## Putative protein tag-250 (tag-250), Caenorhabditis elegans

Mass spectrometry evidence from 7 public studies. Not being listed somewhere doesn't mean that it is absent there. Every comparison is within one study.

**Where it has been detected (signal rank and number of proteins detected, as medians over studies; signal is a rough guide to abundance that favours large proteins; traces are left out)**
• young adult [no. 1200 of 5400 (1 study)]
• whole animal [no. 2600 of 5200 (2 studies, 2600 to 2700)]
• whole body [no. 3000 of 5300 (3 studies, 2500 to 3500)]
• L4 larva [no. 3600 of 6000 (1 study)]

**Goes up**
• day 6 vs day 0, wild type, in insoluble protein aggregates from Caenorhabditis elegans: 1.6-fold (n=3)